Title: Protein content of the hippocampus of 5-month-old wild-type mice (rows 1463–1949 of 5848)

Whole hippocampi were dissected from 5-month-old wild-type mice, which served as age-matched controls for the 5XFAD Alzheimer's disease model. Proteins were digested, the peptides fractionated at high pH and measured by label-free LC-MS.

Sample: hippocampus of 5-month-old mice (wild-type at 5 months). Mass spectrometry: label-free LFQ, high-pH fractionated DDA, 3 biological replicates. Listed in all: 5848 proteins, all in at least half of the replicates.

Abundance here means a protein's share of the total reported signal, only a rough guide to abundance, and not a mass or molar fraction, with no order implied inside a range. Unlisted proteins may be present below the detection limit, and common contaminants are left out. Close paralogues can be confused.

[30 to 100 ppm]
• Aaas, Aladin
• Abhd16a, Phosphatidylserine lipase ABHD16A
• Abhd6, Monoacylglycerol lipase ABHD6
• Abi2, Abl interactor 2
• Ablim1, Actin-binding LIM protein 1
• Ablim2, Actin-binding LIM protein 2
• Acaca, Acetyl-CoA carboxylase 1
• Acad10, Acyl-CoA dehydrogenase family member 10
• Acad8, Isobutyryl-CoA dehydrogenase, mitochondrial
• Acot11, Acyl-coenzyme A thioesterase 11
• Acp1, Low molecular weight phosphotyrosine protein phosphatase
• Acss1, Acetyl-coenzyme A synthetase 2-like, mitochondrial
• Actr10, Actin-related protein 10
• Adcy5, Adenylate cyclase type 5
• Adk, Adenosine kinase
• Adss1, Adenylosuccinate synthetase isozyme 1
• Adss2, Adenylosuccinate synthetase isozyme 2
• Afdn, Afadin
• Afg2a, ATPase family gene 2 protein homolog A
• Agrn, Agrin
• Aimp1, Aminoacyl tRNA synthase complex-interacting multifunctional protein 1
• Akr1b8, Aldose reductase-related protein 2
• Akr7a2, Aflatoxin B1 aldehyde reductase member 2
• Akt3, RAC-gamma serine/threonine-protein kinase
• Aldh18a1, Delta-1-pyrroline-5-carboxylate synthase
• Aldh1a1, Aldehyde dehydrogenase 1A1
• Aldh3a2, Aldehyde dehydrogenase family 3 member A2
• Amer2, APC membrane recruitment protein 2
• Anln, Anillin
• Anxa2, Annexin A2
• Apex1, DNA repair nuclease/redox regulator APEX1
• Api5, Apoptosis inhibitor 5
• Aplp1, Amyloid beta precursor like protein 1
• Apmap, Adipocyte plasma membrane-associated protein
• Arf4, ADP-ribosylation factor 4
• Arfgef2, Brefeldin A-inhibited guanine nucleotide-exchange protein 2
• Arfgef3, Brefeldin A-inhibited guanine nucleotide-exchange protein 3
• Arhgap32, Rho GTPase-activating protein 32
• Arhgap35, Rho GTPase-activating protein 35
• Arhgap39, Rho GTPase-activating protein 39
• Arl3, ADP-ribosylation factor-like protein 3
• Arl6ip5, PRA1 family protein 3
• Armc6, Armadillo repeat-containing protein 6
• Arrb1, Beta-arrestin-1
• Asah1, Acid ceramidase
• Asap1, Arf-GAP with SH3 domain, ANK repeat and PH domain-containing protein 1
• Asl, Argininosuccinate lyase
• Asns, Asparagine synthetase [glutamine-hydrolyzing]
• Aspa, Aspartoacylase
• Astn1, Astrotactin-1
• Atad1, Outer mitochondrial transmembrane helix translocase
• Atp1a4, Sodium/potassium-transporting ATPase subunit alpha-4
• Atp5if1, ATPase inhibitor, mitochondrial
• Atp6ap2, Renin receptor
• Bcap31, B-cell receptor-associated protein 31
• Bcr, Breakpoint cluster region protein
• Birc6, Dual E2 ubiquitin-conjugating enzyme/E3 ubiquitin-protein ligase BIRC6
• Blvra, Biliverdin reductase A
• Braf, Serine/threonine-protein kinase B-raf
• Bri3bp, BRI3-binding protein
• Brsk2, Serine/threonine-protein kinase BRSK2
• Cacnb1, Voltage-dependent L-type calcium channel subunit beta-1
• Cacnb4, Voltage-dependent L-type calcium channel subunit beta-4
• Cadps2, Calcium-dependent secretion activator 2
• Calu, Calumenin
• Camkk2, Calcium/calmodulin-dependent protein kinase kinase 2
• Camsap2, Calmodulin-regulated spectrin-associated protein 2
• Camsap3, Calmodulin-regulated spectrin-associated protein 3
• Capns1, Calpain small subunit 1
• Caprin1, Caprin-1
• Carmil2, Capping protein, Arp2/3 and myosin-I linker protein 2
• Cars1, Cysteine--tRNA ligase, cytoplasmic
• Cat, Catalase
• Cbr4, 3-oxoacyl-[acyl-carrier-protein] reductase
• Cbx3, Chromobox protein homolog 3
• Ccar2, Cell cycle and apoptosis regulator protein 2
• Ccdc177, Coiled-coil domain-containing protein 177
• Ccny, Cyclin-Y
• Ccsap, Centriole, cilia and spindle-associated protein
• Cdipt, CDP-diacylglycerol--inositol 3-phosphatidyltransferase
• Cep170b, Centrosomal protein of 170 kDa protein B
• Chd1, Chromodomain-helicase-DNA-binding protein 1
• Chd4, Chromodomain-helicase-DNA-binding protein 4
• Ckm, Creatine kinase M-type
• Clint1, Clathrin interactor 1
• Clpp, ATP-dependent Clp protease proteolytic subunit, mitochondrial
• Clptm1, Putative lipid scramblase CLPTM1
• Clvs1, Clavesin-1
• Cmas, N-acylneuraminate cytidylyltransferase
• Cnot1, CCR4-NOT transcription complex subunit 1
• Cntfr, Ciliary neurotrophic factor receptor subunit alpha
• Cntn2, Contactin-2
• Col2a1, Collagen alpha-1(II) chain
• Col6a3, Collagen alpha-3(VI) chain
• Comtd1, Catechol O-methyltransferase domain-containing protein 1
• Copg1, Coatomer subunit gamma-1
• Cops8, COP9 signalosome complex subunit 8
• Coro7, Coronin-7
• Cox7c, Cytochrome c oxidase subunit 7C, mitochondrial
• Cpne4, Copine-4
• Cpne7, Copine-7
• Crat, Carnitine O-acetyltransferase
• Crk, Adapter molecule crk
• Cryz, Quinone oxidoreductase
• Cspg5, Chondroitin sulfate proteoglycan 5
• Cst3, Cystatin-C
• Ctnnd1, Catenin delta-1
• Ctsb, Cathepsin B
• Cyb5a, Cytochrome b5
• D430041D05Rik, RIKEN cDNA D430041D05 gene
• Dbt, Lipoamide acyltransferase component of branched-chain alpha-keto acid dehydrogenase complex, mitochondrial
• Dcps, m7GpppX diphosphatase
• Ddost, Dolichyl-diphosphooligosaccharide--protein glycosyltransferase 48 kDa subunit
• Ddx17, Probable ATP-dependent RNA helicase DDX17
• Decr1, 2,4-dienoyl-CoA reductase [(3E)-enoyl-CoA-producing], mitochondrial
• Dgkh, Diacylglycerol kinase eta
• Dgkz, Diacylglycerol kinase zeta
• Dip2a, Disco interacting protein 2 homolog A
• Dip2c, Dip2c protein
• Dlgap2, Disks large-associated protein 2
• Dlgap4, Disks large-associated protein 4
• Dnajb6, DnaJ homolog subfamily B member 6
• Dock9, Dedicator of cytokinesis protein 9
• Drg2, Developmentally-regulated GTP-binding protein 2
• Dtd1, D-aminoacyl-tRNA deacylase 1
• Dync1i2, Cytoplasmic dynein 1 intermediate chain 2
• Ecpas, Proteasome adapter and scaffold protein ECM29
• Eftud2, 116 kDa U5 small nuclear ribonucleoprotein component
• Eif2s2, Eukaryotic translation initiation factor 2 subunit 2
• Eif3d, Eukaryotic translation initiation factor 3 subunit D
• Eif3e, Eukaryotic translation initiation factor 3 subunit E
• Eif3f, Eukaryotic translation initiation factor 3 subunit F
• Eif3h, Eukaryotic translation initiation factor 3 subunit H
• Eif4g2, Eukaryotic translation initiation factor 4 gamma 2
• Eif4g3, Eukaryotic translation initiation factor 4 gamma 3
• Eif5, Eukaryotic translation initiation factor 5
• Elavl2, ELAV-like protein
• Elfn2, Protein phosphatase 1 regulatory subunit 29
• Elmo2, Engulfment and cell motility protein 2
• Eloc, Elongin-C
• Emc1, ER membrane protein complex subunit 1
• Entpd2, Ectonucleoside triphosphate diphosphohydrolase 2
• Ephx1, Epoxide hydrolase 1
• Ephx2, Bifunctional epoxide hydrolase 2
• Epn2, Epsin 2
• Ergic1, Endoplasmic reticulum-Golgi intermediate compartment protein 1
• Erh, Enhancer of rudimentary homolog
• Erp29, Endoplasmic reticulum resident protein 29
• Erp44, Endoplasmic reticulum resident protein 44
• Esyt2, Extended synaptotagmin-2
• Etf1, Eukaryotic peptide chain release factor subunit 1
• Etl4, Etl4 protein
• Exoc1, Exocyst complex component 1
• Exoc2, Exocyst complex component 2
• Exoc3, Exocyst complex component 3
• Exoc4, Exocyst complex component 4
• Exoc5, Exocyst complex component 5
• Exoc7, Exocyst complex component 7
• Exoc8, Exocyst complex component 8
• Faf2, FAS-associated factor 2
• Fah, Fumarylacetoacetase
• Fam13c, Protein FAM13C
• Fbxo41, F-box only protein 41
• Fdps, Farnesyl pyrophosphate synthase
• Fech, Ferrochelatase, mitochondrial
• Fermt2, Fermitin family homolog 2
• Fgf12, Fibroblast growth factor 12
• Fkbp2, Peptidyl-prolyl cis-trans isomerase FKBP2
• Fkbp3, Peptidyl-prolyl cis-trans isomerase FKBP3
• Fkbp8, Peptidyl-prolyl cis-trans isomerase FKBP8
• Fmnl1, Formin-like protein 1
• Fmnl2, Formin-like protein 2
• Frrs1l, DOMON domain-containing protein FRRS1L
• Fry, Protein furry homolog
• Fsd1, Fibronectin type III and SPRY domain-containing protein 1
• Ftl1, Ferritin light chain 1
• Fxr2, FMR1 autosomal homolog 2
• Gabarapl2, Gamma-aminobutyric acid receptor-associated protein-like 2
• Gabbr2, Gamma-aminobutyric acid type B receptor subunit 2
• Gabrb1, Gamma-aminobutyric acid receptor subunit beta-1
• Gabrg2, Gamma-aminobutyric acid receptor subunit gamma-2
• Gak, Cyclin-G-associated kinase
• Gas7, Growth arrest-specific protein 7
• Gcc2, GRIP and coiled-coil domain-containing protein 2
• Gclc, Glutamate--cysteine ligase catalytic subunit
• Gcn1, Stalled ribosome sensor GCN1
• Gmpr, GMP reductase 1
• Gnal, Guanine nucleotide-binding protein G(olf) subunit alpha
• Gng4, Guanine nucleotide-binding protein G(I)/G(S)/G(O) subunit gamma-4
• Gnpda1, Glucosamine-6-phosphate deaminase 1
• Gpr37l1, G-protein coupled receptor 37-like 1
• Gpx4, Phospholipid hydroperoxide glutathione peroxidase GPX4
• Grik5, Glutamate receptor ionotropic, kainate 5
• Gripap1, GRIP1 associated protein 1
• Grk2, Beta-adrenergic receptor kinase 1
• Grm1, Metabotropic glutamate receptor 1
• Gsr, Glutathione reductase, mitochondrial
• Gstz1, Maleylacetoacetate isomerase
• Gucy1a2, Guanylate cyclase soluble subunit alpha-2
• H2az2/H2az1, Histone H2A.V
• Hadh, Hydroxyacyl-coenzyme A dehydrogenase, mitochondrial
• Hapln4, Hyaluronan and proteoglycan link protein 4
• Hcn1, Potassium/sodium hyperpolarization-activated cyclic nucleotide-gated channel 1
• Hdac1, Histone deacetylase 1
• Hdgfl3, Hepatoma-derived growth factor-related protein 3
• Hdhd3, Haloacid dehalogenase-like hydrolase domain-containing protein 3
• Hebp1, Heme-binding protein 1
• Hectd4, HECT domain E3 ubiquitin protein ligase 4
• Hint2, Adenosine 5'-monophosphoramidase HINT2
• Hmgn2, Non-histone chromosomal protein HMG-17
• Hmgn3, High mobility group nucleosome-binding domain-containing protein 3
• Hnrnpdl, Heterogeneous nuclear ribonucleoprotein D-like
• Hnrnpll, Heterogeneous nuclear ribonucleoprotein L-like
• Hnrnpul1, Heterogeneous nuclear ribonucleoprotein U-like protein 1
• Hsd17b8, (3R)-3-hydroxyacyl-CoA dehydrogenase
• Hsdl1, Inactive hydroxysteroid dehydrogenase-like protein 1
• Hycc2, Hyccin 2
• Impact, Protein IMPACT
• Inf2, Inverted formin-2
• Ipo9, Importin-9
• Isoc2a, Isoc2a protein
• Ist1, IST1 homolog
• Isyna1, Inositol-3-phosphate synthase 1
• Kcnq2, Potassium voltage-gated channel subfamily KQT member 2
• Kctd16, BTB/POZ domain-containing protein KCTD16
• Khdrbs1, KH domain-containing, RNA-binding, signal transduction-associated protein 1
• Kiaa1549, UPF0606 protein KIAA1549
• Kif23, Kinesin-like protein KIF23
• Kifbp, KIF-binding protein
• Klc2, Kinesin light chain 2
• Kpna3, Importin subunit alpha-4
• Kras, GTPase KRas
• Lamc1, Laminin subunit gamma-1
• Larp1, La-related protein 1
• Lcp1, Plastin-2
• Letmd1, LETM1 domain-containing protein 1
• Llgl1, Lethal(2) giant larvae protein homolog 1
• Lrpap1, Alpha-2-macroglobulin receptor-associated protein
• Lrrc47, Leucine-rich repeat-containing protein 47
• Lrrc57, Leucine-rich repeat-containing protein 57
• Lrrc59, Leucine-rich repeat-containing protein 59
• Lypla1, Acyl-protein thioesterase 1
• Map1s, Microtubule-associated protein 1S
• Map7d2, MAP7 domain-containing protein 2
• Mat2a, S-adenosylmethionine synthase isoform type-2
• Mecr, Enoyl-[acyl-carrier-protein] reductase, mitochondrial
• Micu3, Calcium uptake protein 3, mitochondrial
• Mlf2, Myeloid leukemia factor 2
• Mmut, Methylmalonyl-CoA mutase, mitochondrial
• Mpc1, Mitochondrial pyruvate carrier 1
• Mpi, Mannose-6-phosphate isomerase
• Mpp3, MAGUK p55 subfamily member 3
• Mrpl12, Large ribosomal subunit protein bL12m
• Mrps30, Large ribosomal subunit protein mL65
• Mtdh, Protein LYRIC
• Mtmr1, Phosphatidylinositol-3-phosphate phosphatase MTMR1
• Mtnd1, NADH-ubiquinone oxidoreductase chain 1
• Mtpn, Myotrophin
• Mtx1, Metaxin-1
• Myadm, Myeloid-associated differentiation marker
• Myh11, Myosin-11
• Naa15, N(alpha)-acetyltransferase 15, NatA auxiliary subunit
• Nadk2, NAD kinase 2, mitochondrial
• Nae1, NEDD8-activating enzyme E1 regulatory subunit
• Nampt, Nicotinamide phosphoribosyltransferase
• Ndrg1, Protein NDRG1
• Ndufv3, NADH dehydrogenase (Ubiquinone) flavoprotein 3
• Nedd4, E3 ubiquitin-protein ligase NEDD4
• Nedd4l, E3 ubiquitin-protein ligase NEDD4-like
• Nedd8, Ubiquitin-like protein NEDD8
• Nol3, Nucleolar protein 3
• Nomo1, BOS complex subunit NOMO1
• Nop56, Nucleolar protein 56
• Nos1, Nitric oxide synthase 1
• Nrgn, Neurogranin
• Nt5c, 5'(3')-deoxyribonucleotidase, cytosolic type
• Nucb1, Nucleobindin-1
• Nudt21, Cleavage and polyadenylation specificity factor subunit 5
• Numbl, Numb-like protein
• Nup93, Nuclear pore complex protein Nup93
• Nutf2, Nuclear transport factor 2
• Nwd2, NACHT and WD repeat domain-containing protein 2
• Ociad1, OCIA domain-containing protein 1
• Ociad2, OCIA domain-containing protein 2
• Oga, Protein O-GlcNAcase
• Oplah, 5-oxoprolinase
• Osbpl1a, Oxysterol-binding protein-related protein 1
• Osbpl8, Oxysterol-binding protein-related protein 8
• Pacsin2, Protein kinase C and casein kinase substrate in neurons protein 2
• Pcp4, Calmodulin regulator protein PCP4
• Pcyt2, Ethanolamine-phosphate cytidylyltransferase
• Pdap1, 28 kDa heat- and acid-stable phosphoprotein
• Pdk3, [Pyruvate dehydrogenase (acetyl-transferring)] kinase isozyme 3, mitochondrial
• Pepd, Xaa-Pro dipeptidase
• Pfas, Phosphoribosylformylglycinamidine synthase
• Pgam5, Serine/threonine-protein phosphatase PGAM5, mitochondrial
• Pgbd5, PiggyBac transposable element-derived protein 5
• Pgls, 6-phosphogluconolactonase
• Pik3r4, Phosphoinositide 3-kinase regulatory subunit 4
• Pin1, Peptidyl-prolyl cis-trans isomerase NIMA-interacting 1
• Pip4k2a, Phosphatidylinositol 5-phosphate 4-kinase type-2 alpha
• Pitrm1, Presequence protease, mitochondrial
• Plcl1, Inactive phospholipase C-like protein 1
• Plpbp, Pyridoxal phosphate homeostasis protein
• Plpp3, Phospholipid phosphatase 3
• Plxnb1, Plexin-B1
• Pml, Protein PML
• Pmpca, Mitochondrial-processing peptidase subunit alpha
• Pnp, Purine nucleoside phosphorylase
• Pola1, DNA polymerase alpha catalytic subunit
• Poldip2, Polymerase delta-interacting protein 2
• Ppa2, Inorganic pyrophosphatase 2, mitochondrial
• Ppm1h, Protein phosphatase 1H
• Ppp1r21, Protein phosphatase 1 regulatory subunit 21
• Ppt1, Palmitoyl-protein thioesterase 1
• Praf2, PRA1 family protein 2
• Prepl, Prolyl endopeptidase-like
• Prickle2, Prickle-like protein 2
• Prkg2, cGMP-dependent protein kinase 2
• Prodh, Proline dehydrogenase 1, mitochondrial
• Prps1l1, ribose-phosphate diphosphokinase
• Prrt1, Proline-rich transmembrane protein 1
• Prrt3, Proline-rich transmembrane protein 3
• Prxl2b, Prostamide/prostaglandin F synthase
• Psd, PH and SEC7 domain-containing protein 1
• Psmd4, 26S proteasome non-ATPase regulatory subunit 4
• Psmd8, 26S proteasome non-ATPase regulatory subunit 8
• Ptges2, Prostaglandin E synthase 2
• Ptpn23, Tyrosine-protein phosphatase non-receptor type 23
• Ptpn9, Tyrosine-protein phosphatase non-receptor type 9
• Puf60, Poly(U)-binding-splicing factor PUF60
• Pvalb, Parvalbumin alpha
• Pycr2, Pyrroline-5-carboxylate reductase 2
• Qars1, Glutamine--tRNA ligase
• Rab12, Ras-related protein Rab-12
• Rab21, Ras-related protein Rab-21
• Rab4b, Ras-related protein Rab-4B
• Rab5b, Ras-related protein Rab-5B
• Rab8b, Ras-related protein Rab-8B
• Rabep1, Rab GTPase-binding effector protein 1
• Rabgap1, Rab GTPase-activating protein 1
• Rabl6, Rab-like protein 6
• Rangap1, Ran GTPase-activating protein 1
• Rap1gap2, Rap1 GTPase-activating protein 2
• Rap2a, Ras-related protein Rap-2a
• Rapgef4, Rap guanine nucleotide exchange factor 4
• Rbbp4, Histone-binding protein RBBP4
• Rbbp7, Histone-binding protein RBBP7
• Rbm14, RNA-binding protein 14
• Rcn2, Reticulocalbin-2
• Rgs7bp, Regulator of G-protein signaling 7-binding protein
• Rheb, GTP-binding protein Rheb
• Rhot1, Mitochondrial Rho GTPase 1
• Rimbp2, RIMS-binding protein 2
• Rmdn3, Regulator of microtubule dynamics protein 3
• RO60, RNA-binding protein Ro60
• Robo2, Roundabout homolog 2
• Rpl21, Large ribosomal subunit protein eL21
• Rpl28, Large ribosomal subunit protein eL28
• Rpl29, Large ribosomal subunit protein eL29
• Rpl32, Large ribosomal subunit protein eL32
• Rpl34, Large ribosomal subunit protein eL34
• Rpl36, Large ribosomal subunit protein eL36
• Rpl38, Large ribosomal subunit protein eL38
• Rps10, Small ribosomal subunit protein eS10
• Rps15, Small ribosomal subunit protein uS19
• Rps23, Small ribosomal subunit protein uS12
• Rps24, Small ribosomal subunit protein eS24
• Rps26, Small ribosomal subunit protein eS26
• Rps28, Small ribosomal subunit protein eS28
• Rras2, Ras-related protein R-Ras2
• Rrbp1, Ribosome-binding protein 1
• Ruvbl2, RuvB-like 2
• Sar1a, Small COPII coat GTPase SAR1A
• Sarnp, SAP domain-containing ribonucleoprotein
• Scamp3, Secretory carrier-associated membrane protein 3
• Scfd1, Sec1 family domain-containing protein 1
• Scrn3, Secernin-3
• Sec22b, Vesicle-trafficking protein SEC22b
• Sec24c, Sec24 related gene family, member C (S. cerevisiae)
• Selenbp1/Selenbp2, Methanethiol oxidase
• Serpinb1a, Leukocyte elastase inhibitor A
• Sf3a1, Splicing factor 3A subunit 1
• Sf3b2, Splicing factor 3B subunit 2
• Sgta, Small glutamine-rich tetratricopeptide repeat-containing protein alpha
• Sh3bgrl3, SH3 domain-binding glutamic acid-rich-like protein 3
• Sh3gl1, Endophilin-A2
• Shisa6, Protein shisa-6
• Shisa7, Protein shisa-7
• Slc16a1, Monocarboxylate transporter 1
• Slc25a1, Tricarboxylate transport protein, mitochondrial
• Slc25a23, Mitochondrial adenyl nucleotide antiporter SLC25A23
• Slc25a25, Mitochondrial adenyl nucleotide antiporter SLC25A25
• Slc25a46, Mitochondrial outer membrane protein SLC25A46
• Slc27a4, Long-chain fatty acid transport protein 4
• Slc30a3, Probable proton-coupled zinc antiporter SLC30A3
• Slc38a3, Sodium-coupled neutral amino acid transporter 3
• Slc6a7, Sodium-dependent proline transporter
• Slc7a14, Solute carrier family 7 member 14
• Smpd3, Sphingomyelin phosphodiesterase 3
• Sms, Spermine synthase
• Snrpd2, Small nuclear ribonucleoprotein Sm D2
• Snta1, Alpha-1-syntrophin
• Snx27, Sorting nexin-27
• Snx3, Sorting nexin-3
• Snx4, Sorting nexin-4
• Snx5, Sorting nexin-5
• Son, Protein SON
• Sorbs1, Sorbin and SH3 domain-containing protein 1
• Sort1, Sortilin
• Sparcl1, SPARC-like protein 1
• Specc1, Cytospin-B
• Srgap2, SLIT-ROBO Rho GTPase-activating protein 2
• Sri, Sorcin
• Srm, Spermidine synthase
• Srp72, Signal recognition particle subunit SRP72
• Srrm2, Serine/arginine repetitive matrix protein 2
• Srsf2, Serine/arginine-rich splicing factor 2
• Srsf7, Serine/arginine-rich splicing factor 7
• Stam, Signal transducing adapter molecule 1
• Stk39, STE20/SPS1-related proline-alanine-rich protein kinase
• Strn3, Striatin-3
• Strn4, Striatin-4
• Stx7, Syntaxin-7
• Sub1, Activated RNA polymerase II transcriptional coactivator p15
• Sult4a1, Sulfotransferase 4A1
• Syn3, Synapsin-3
• Syne2, Nesprin-2
• Syne3, Nesprin-3
• Syt2, Synaptotagmin
• Syt3, Synaptotagmin-3
• Tagln2, Transgelin-2
• Taok1, Serine/threonine-protein kinase TAO1
• Tbc1d10b, TBC1 domain family member 10B
• Tbck, TBC domain-containing protein kinase-like protein
• Tenm2, Teneurin-2
• Tfg, PB1 domain-containing protein
• Tfrc, Transferrin receptor protein 1
• Them4, Acyl-coenzyme A thioesterase THEM4
• Timm9, Mitochondrial import inner membrane translocase subunit Tim9
• Tjp1, Tight junction protein 1
• Tmed10, Transmembrane emp24 domain-containing protein 10
• Tmem132b, Transmembrane protein 132B
• Tmem30a, Cell cycle control protein 50A
• Tmem65, Transmembrane protein 65
• Tmsb4x, Thymosin beta-4
• Tmx4, Thioredoxin-related transmembrane protein 4
• Tnpo1, Transportin-1
• Tnpo3, Transportin-3
• Tom1, Target of Myb1 membrane trafficking protein
• Tomm34, Mitochondrial import receptor subunit TOM34
• Tomm40, Mitochondrial import receptor subunit TOM40 homolog
• Tpd52l2, Tumor protein D52-like 2
• Tppp3, Tubulin polymerization-promoting protein family member 3
• Tpr, Nucleoprotein TPR
• Trim3, Tripartite motif-containing protein 3
• Trim46, Tripartite motif-containing protein 46
• Tsg101, Tumor susceptibility gene 101 protein
• Tsn, Translin
• Tspan7, Tetraspanin-7
• Ttll12, Tubulin--tyrosine ligase-like protein 12
• Tubal3, Tubulin alpha chain-like 3
• U2af2, Splicing factor U2AF 65 kDa subunit
• Uba2, SUMO-activating enzyme subunit 2
• Uba5, Ubiquitin-like modifier-activating enzyme 5
• Uba6, Ubiquitin-like modifier-activating enzyme 6
• Ubap2l, Ubiquitin-associated protein 2-like
• Ube2k, Ubiquitin-conjugating enzyme E2 K
• Ube3a, Ubiquitin-protein ligase E3A
• Ubqln1, Ubiquilin-1
• Vat1l, Synaptic vesicle membrane protein VAT-1 homolog-like
• Vbp1, Prefoldin subunit 3
• Vmn2r22, Parathyroid cell calcium-sensing receptor
• Vps13a, Intermembrane lipid transfer protein VPS13A
• Vps26a, Vacuolar protein sorting-associated protein 26A
• Vps45, Vacuolar protein sorting-associated protein 45
• Vps50, Syndetin
• Vps51, Vacuolar protein sorting-associated protein 51 homolog
• Vps52, Vacuolar protein sorting-associated protein 52 homolog
• Vps53, Vacuolar protein sorting-associated protein 53 homolog
• Vwa5a, von Willebrand factor A domain-containing protein 5A
• Wasf3, Actin-binding protein WASF3
• Wasl, Actin nucleation-promoting factor WASL
• Wbp2, WW domain-binding protein 2
• Wdfy3, WD repeat and FYVE domain-containing protein 3
• Wnk2, Serine/threonine-protein kinase WNK2
• Zfr, Zinc finger RNA-binding protein